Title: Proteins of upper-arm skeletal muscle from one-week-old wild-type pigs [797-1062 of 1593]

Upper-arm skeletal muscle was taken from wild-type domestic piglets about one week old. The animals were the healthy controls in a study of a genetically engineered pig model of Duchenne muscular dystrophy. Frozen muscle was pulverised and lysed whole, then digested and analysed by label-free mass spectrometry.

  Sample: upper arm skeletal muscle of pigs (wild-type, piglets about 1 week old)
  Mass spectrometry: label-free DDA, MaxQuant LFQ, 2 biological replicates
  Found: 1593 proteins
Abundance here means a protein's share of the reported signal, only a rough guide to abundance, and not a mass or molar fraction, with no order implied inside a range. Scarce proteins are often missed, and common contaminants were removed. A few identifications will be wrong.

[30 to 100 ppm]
ACADS (Short-chain specific acyl-CoA dehydrogenase, mitochondrial); COPB1 (Coatomer subunit beta); EIF4A3 (Eukaryotic initiation factor 4A-III); GSTO1 (Glutathione S-transferase omega-1); MT-ND4 (NADH-ubiquinone oxidoreductase chain 4); NP_001106165.1 (heterogeneous nuclear ribonucleoprotein A/B); NP_001230226.1 (collagen alpha-1(III) chain precursor); NP_001230363.1 (tubulin beta-2B chain); NP_001231183.1 (ras-related protein Rab-5C); NP_001231575.1 (NADH dehydrogenase); NP_001231853.1 (NADH dehydrogenase); NP_001302707.1 (PDZ and LIM domain protein 1); RPS15 (Small ribosomal subunit protein uS19); XP_001925971.4 (plastin-3); XP_003125950.3 (calponin-3); XP_003126085.1 (histone H1.0).
XP_003127042.1 (dnaJ homolog subfamily A member 2); XP_003131544.1 (26S proteasome non-ATPase regulatory subunit 3); XP_003480935.1 (receptor expression-enhancing protein 5); XP_005665516.1 (cytochrome b-c1 complex subunit 6, mitochondrial isoform X1); XP_005669590.1 (inosine-5-monophosphate dehydrogenase 2 isoform X1); XP_013835617.1 (glyoxalase domain-containing protein 4); XP_020923109.1 (26S proteasome non-ATPase regulatory subunit 11); XP_020923182.1 (bleomycin hydrolase); XP_020927370.1 (protein-cysteine N-palmitoyltransferase HHAT-like protein isoform X3); XP_020929649.1 (angiotensinogen); XP_020930478.1 (phenylalanine--tRNA ligase beta subunit isoform X1); XP_020934292.1 (staphylococcal nuclease domain-containing protein 1); XP_020935071.1 (RNA-binding motif protein, X chromosome isoform X1); XP_020937608.1 (lamina-associated polypeptide 2, isoforms beta/gamma isoform X3); XP_020940420.1 (S-phase kinase-associated protein 1); XP_020941922.1 (mitochondrial fission 1 protein).
XP_020943143.1 (exportin-1 isoform X1); XP_020943263.1 (serine/arginine-rich splicing factor 7 isoform X6); XP_020943481.1 (ATP-dependent RNA helicase DDX1); XP_020944172.1 (capZ-interacting protein isoform X1); XP_020944849.1 (elongin-C); XP_020947486.1 (serine hydroxymethyltransferase, mitochondrial); XP_020951476.1 (tyrosine--tRNA ligase, cytoplasmic isoform X2); XP_020951690.1 (tubulin beta-6 chain); XP_020951897.1 (dystrobrevin alpha isoform X2); XP_020956816.1 (LIM and calponin homology domains-containing protein 1); XP_020957938.1 (platelet glycoprotein 4 isoform X2).

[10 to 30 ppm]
ACP1 (Low molecular weight phosphotyrosine protein phosphatase); ANXA4 (Annexin A4); CFB (Complement factor B); CTSB (Cathepsin B); DDOST (Dolichyl-diphosphooligosaccharide--protein glycosyltransferase 48 kDa subunit); EIF2S1 (Eukaryotic translation initiation factor 2 subunit 1); F2 (Prothrombin); IMPA1 (Inositol monophosphatase 1); INHCA (Inhibitor of carbonic anhydrase); ITGB1 (Integrin beta-1).
MICOS13 (MICOS complex subunit MIC13); MT-ND2 (NADH-ubiquinone oxidoreductase chain 2); MT-ND5 (NADH-ubiquinone oxidoreductase chain 5); MTX2 (Metaxin-2); NAMPT (Nicotinamide phosphoribosyltransferase); NP_001032810.1 (cathepsin D precursor); NP_001038019.1 (NADH dehydrogenase); NP_001038049.1 (quinone oxidoreductase); NP_001072139.1 (ubiquitin-conjugating enzyme E2 K); NP_001107759.1 (beta-sarcoglycan).
NP_001121929.1 (pre-mRNA-processing factor 19); NP_001123450.1 (cytochrome b-c1 complex subunit 9); NP_001131100.1 (growth factor receptor-bound protein 2); NP_001131101.1 (endoplasmic reticulum resident protein 44 precursor); NP_001137167.1 (acetyl-coenzyme A synthetase, cytoplasmic); NP_001138374.1 (proteasome subunit beta type-3); NP_001161122.1 (S-adenosylmethionine synthase); NP_001161887.1 (non-specific lipid-transfer protein); NP_001172062.1 (ubiquitin-conjugating enzyme E2 L3); NP_001172108.1 (prefoldin subunit 6).
NP_001177168.1 (actin-related protein 2/3 complex subunit 2); NP_001230423.1 (UPF0568 protein C14orf166 homolog); NP_001230424.1 (cytoplasmic dynein 1 intermediate chain 2); NP_001230567.1 (maleylacetoacetate isomerase); NP_001230582.1 (small nuclear ribonucleoprotein Sm D2); NP_001230732.1 (nuclear migration protein nudC); NP_001230736.1 (peptidyl-prolyl cis-trans isomerase FKBP10 precursor); NP_001230796.1 (ruvB-like 2); NP_001231189.1 (arginine--tRNA ligase, cytoplasmic); NP_001231288.1 (tripartite motif-containing protein 54).
NP_001231313.1 (alpha-soluble NSF attachment protein); NP_001231384.1 (proteasome subunit beta type-4); NP_001231485.1 (aminoacyl tRNA synthase complex-interacting multifunctional protein 2 isoform 1); NP_001231553.1 (eukaryotic translation initiation factor 3 subunit I); NP_001231652.1 (eukaryotic translation initiation factor 3 subunit D); NP_001231672.1 (NADH dehydrogenase); NP_001231804.1 (ras-related protein Rab-11B); NP_001231909.1 (prefoldin subunit 3); NP_001240850.1 (mannose-6-phosphate isomerase); NP_001254623.2 (ceruloplasmin precursor).
NP_001280073.1 (phosphorylase b kinase gamma catalytic chain, skeletal muscle/heart isoform); NP_001302733.1 (splicing factor U2AF 65 kDa subunit); NP_998952.1 (alpha-1-antichymotrypsin 2 precursor); NP_999471.1 (peroxisomal multifunctional enzyme type 2); NP_999535.1 (adiponectin precursor); PAFAH1B1 (Platelet-activating factor acetylhydrolase IB subunit alpha); PPP2R2A (Serine/threonine-protein phosphatase 2A 55 kDa regulatory subunit B alpha isoform); PRXL2B (Prostamide/prostaglandin F synthase); RDX (Radixin); S100A11 (Protein S100-A11).
SRSF2 (Serine/arginine-rich splicing factor 2); XP_001924480.2 (proteasome subunit beta type-5); XP_001924678.3 (hepatoma-derived growth factor isoform X2); XP_001925038.3 (myelin protein P0); XP_001926739.2 (ras-related protein Rab-2A); XP_001926746.1 (transmembrane emp24 domain-containing protein 10); XP_001927358.1 (prefoldin subunit 2); XP_001927971.1 (prostaglandin E synthase 2); XP_001928025.1 (proteasome subunit alpha type-3); XP_001928995.1 (astrocytic phosphoprotein PEA-15).
XP_001929028.1 (glutaredoxin-related protein 5, mitochondrial); XP_001929062.1 (fibulin-5 isoform X3); XP_001929185.1 (eukaryotic translation initiation factor 2 subunit 2); XP_001929525.3 (mitogen-activated protein kinase 14 isoform X1); XP_001929620.1 (heat shock protein beta-8); XP_003121807.3 (acidic leucine-rich nuclear phosphoprotein 32 family member A); XP_003123248.1 (mitochondrial import inner membrane translocase subunit TIM44); XP_003123584.1 (coatomer subunit epsilon); XP_003124018.1 (heterogeneous nuclear ribonucleoprotein A0); XP_003124036.3 (catenin alpha-1).
XP_003124275.1 (26S proteasome non-ATPase regulatory subunit 13); XP_003126064.4 (mitochondrial import receptor subunit TOM22 homolog); XP_003128180.1 (alpha-1B-glycoprotein); XP_003128384.1 (BAG family molecular chaperone regulator 2 isoform X1); XP_003129218.4 (ATP-binding cassette sub-family E member 1 isoform X2); XP_003129362.1 (eukaryotic translation initiation factor 4E isoform X2); XP_003130369.3 (calcyclin-binding protein isoform X1); XP_003131557.1 (60S ribosomal protein L19); XP_003132451.1 (histone H1x); XP_003132594.1 (NADH dehydrogenase).
XP_003132744.2 (PEST proteolytic signal-containing nuclear protein); XP_003134450.6 (charged multivesicular body protein 4b); XP_003134774.1 (leiomodin-2); XP_003134854.3 (glycine--tRNA ligase); XP_003135104.1 (NADH dehydrogenase); XP_003135287.1 (mitochondrial import inner membrane translocase subunit Tim8 A); XP_003353965.2 (reticulocalbin-1); XP_003354023.1 (guanidinoacetate N-methyltransferase isoform X9); XP_003354522.1 (procollagen C-endopeptidase enhancer 1); XP_003355118.1 (mitochondrial pyruvate carrier 2).
XP_003355612.1 (serine-threonine kinase receptor-associated protein); XP_003355965.1 (flavin reductase (NADPH)); XP_003355972.2 (rRNA 2-O-methyltransferase fibrillarin); XP_003356046.1 (ras-related protein R-Ras); XP_003357187.1 (protein kinase C delta-binding protein); XP_003357800.1 (ras-related protein Rab-18 isoform X1); XP_003358692.1 (latexin); XP_003360255.2 (proteasome subunit alpha type-2); XP_003480386.1 (40S ribosomal protein S27-like); XP_003481932.1 (basal cell adhesion molecule isoform X1).
XP_005652934.1 (UV excision repair protein RAD23 homolog A isoform X2); XP_005653330.2 (xaa-Pro dipeptidase); XP_005654087.1 (profilin-2 isoform X1); XP_005656840.2 (isoleucine--tRNA ligase, mitochondrial); XP_005657006.1 (synaptic vesicle membrane protein VAT-1 homolog); XP_005659544.1 (asparagine--tRNA ligase, cytoplasmic isoform X1); XP_005660263.1 (histidine triad nucleotide-binding protein 2, mitochondrial isoform X2); XP_005660847.1 (UBX domain-containing protein 1); XP_005661707.1 (cytochrome b-c1 complex subunit 8); XP_005663429.1 (tropomyosin alpha-3 chain isoform X13).
XP_005663867.1 (thiosulfate sulfurtransferase isoform X2); XP_005664745.1 (branched-chain-amino-acid aminotransferase, mitochondrial isoform X7); XP_005665953.2 (40S ribosomal protein S10 isoform X1); XP_005666247.1 (protein transport protein Sec23A); XP_005667153.1 (ras-related protein Rab-6A isoform X3); XP_005667355.1 (cullin-5 isoform X1); XP_005668066.2 (cytochrome b5 reductase 1 isoform X1); XP_005668301.1 (isopentenyl-diphosphate Delta-isomerase 1 isoform X2); XP_005668474.1 (plastin-2); XP_005672864.1 (NSFL1 cofactor p47 isoform X1).
XP_013832923.1 (acyl-coenzyme A thioesterase 13 isoform X1); XP_013834053.1 (UDP-glucose 6-dehydrogenase); XP_013834519.2 (importin-7 isoform X1); XP_013834908.1 (probable ATP-dependent RNA helicase DDX6 isoform X1); XP_013837221.1 (twinfilin-2); XP_013837334.2 (leiomodin-3); XP_013838560.1 (small nuclear ribonucleoprotein Sm D3 isoform X1); XP_013839887.1 (isocitrate dehydrogenase); XP_013845657.1 (small glutamine-rich tetratricopeptide repeat-containing protein alpha isoform X1); XP_013848981.1 (HAUS augmin-like complex subunit 6 isoform X2).
XP_013852092.1 (regulator of microtubule dynamics protein 1 isoform X5); XP_013852265.1 (microsomal glutathione S-transferase 3 isoform X1); XP_013852605.1 (selenium-binding protein 1 isoform X4); XP_013853713.2 (FH1/FH2 domain-containing protein 1 isoform X4); XP_020917931.1 (eukaryotic translation initiation factor 3 subunit F); XP_020919791.1 (GTP:AMP phosphotransferase AK3, mitochondrial isoform X2); XP_020920404.1 (supervillin isoform X1); XP_020920464.1 (kinesin-1 heavy chain); XP_020921548.1 (tripeptidyl-peptidase 2 isoform X7); XP_020921780.1 (glyoxylate reductase/hydroxypyruvate reductase).
XP_020921804.1 (AP-2 complex subunit beta isoform X2); XP_020922076.1 (pyrroline-5-carboxylate reductase 1, mitochondrial isoform X3); XP_020922505.1 (glycylpeptide N-tetradecanoyltransferase 1); XP_020922744.1 (pyridoxine-5-phosphate oxidase isoform X1); XP_020922930.1 (dynein light chain 2, cytoplasmic); XP_020923800.1 (C-type mannose receptor 2); XP_020923822.1 (26S proteasome non-ATPase regulatory subunit 5); XP_020924726.1 (filamin-B isoform X7); XP_020925101.1 (ruvB-like 1 isoform X1); XP_020925190.1 (coatomer subunit beta).
XP_020926223.1 (protein TFG isoform X4); XP_020926442.1 (1,4-alpha-glucan-branching enzyme); XP_020926787.1 (surfeit locus protein 4); XP_020928261.1 (methylmalonyl-CoA epimerase, mitochondrial isoform X1); XP_020930173.1 (basic leucine zipper and W2 domain-containing protein 1 isoform X1); XP_020931164.1 (leucine-rich repeat flightless-interacting protein 1 isoform X41); XP_020931579.1 (nucleolar protein 58 isoform X1); XP_020931905.1 (60S ribosomal protein L37a isoform X2); XP_020931965.1 (obscurin-like protein 1 isoform X9); XP_020932070.1 (lanC-like protein 1 isoform X2).
XP_020932186.1 (delta-sarcoglycan isoform X1); XP_020932208.1 (ras GTPase-activating protein-binding protein 1 isoform X1); XP_020932267.1 (activated RNA polymerase II transcriptional coactivator p15); XP_020932303.1 (threonine--tRNA ligase, cytoplasmic); XP_020932442.1 (perilipin-5 isoform X1); XP_020932933.1 (eukaryotic translation initiation factor 6 isoform X1); XP_020932993.1 (microtubule-associated protein RP/EB family member 1 isoform X1); XP_020934302.1 (calcium/calmodulin-dependent protein kinase type II subunit beta isoform X8); XP_020934829.1 (caldesmon isoform X8); XP_020936412.1 (rab GDP dissociation inhibitor alpha isoform X2).
XP_020936664.1 (calpastatin isoform X25); XP_020938212.1 (GTPase HRas isoform X1); XP_020938316.1 (src substrate cortactin isoform X5); XP_020938452.1 (dipeptidyl peptidase 3 isoform X3); XP_020938823.1 (very-long-chain 3-oxoacyl-CoA reductase isoform X1); XP_020939646.1 (far upstream element-binding protein 2 isoform X2); XP_020940028.1 (drebrin isoform X3); XP_020940149.1 (thrombospondin-4); XP_020940527.1 (proline-rich basic protein 1); XP_020941741.1 (kinectin isoform X13).
XP_020941824.1 (myosin-11); XP_020942250.1 (eukaryotic peptide chain release factor GTP-binding subunit ERF3A isoform X2); XP_020942451.1 (60S ribosomal protein L3-like isoform X3); XP_020942490.1 (hydroxyacylglutathione hydrolase, mitochondrial isoform X8); XP_020942644.1 (isoleucine--tRNA ligase, cytoplasmic isoform X1); XP_020943018.1 (dynactin subunit 1 isoform X11); XP_020943085.1 (calcineurin subunit B type 1); XP_020943699.1 (eukaryotic translation initiation factor 3 subunit C); XP_020943702.1 (band 4.1-like protein 2 isoform X1); XP_020944640.1 (beta-1-syntrophin).
XP_020944686.1 (eukaryotic translation initiation factor 3 subunit E); XP_020944974.1 (aspartyl/asparaginyl beta-hydroxylase isoform X1); XP_020945028.1 (acyl-protein thioesterase 1); XP_020946648.1 (microfibrillar-associated protein 5 isoform X3); XP_020946741.1 (nucleosome assembly protein 1-like 1 isoform X2); XP_020947487.1 (SH3 and cysteine-rich domain-containing protein 3 isoform X1); XP_020949905.1 (vacuolar protein sorting-associated protein 35); XP_020950058.1 (latent-transforming growth factor beta-binding protein 4); XP_020950419.1 (AP-2 complex subunit alpha-1 isoform X2); XP_020950929.1 (vesicle-associated membrane protein 3).
XP_020951713.1 (vesicle-associated membrane protein-associated protein A isoform X2); XP_020951820.1 (ubiquitin carboxyl-terminal hydrolase 14 isoform X2); XP_020951826.1 (small nuclear ribonucleoprotein Sm D1 isoform X2); XP_020952097.1 (far upstream element-binding protein 1 isoform X16); XP_020952292.1 (glutathione peroxidase 7); XP_020953154.1 (guanine nucleotide-binding protein G(I)/G(S)/G(T) subunit beta-1); XP_020953292.1 (heterochromatin protein 1-binding protein 3 isoform X1); XP_020953697.1 (DNA-(apurinic or apyrimidinic site) lyase isoform X1); XP_020954119.1 (N(G),N(G)-dimethylarginine dimethylaminohydrolase 2); XP_020954559.1 (alpha-protein kinase 3).
XP_020955928.1 (aminoacyl tRNA synthase complex-interacting multifunctional protein 1 isoform X1); XP_020956615.1 (actin-binding LIM protein 2); XP_020957516.1 (protein transport protein Sec31A isoform X26).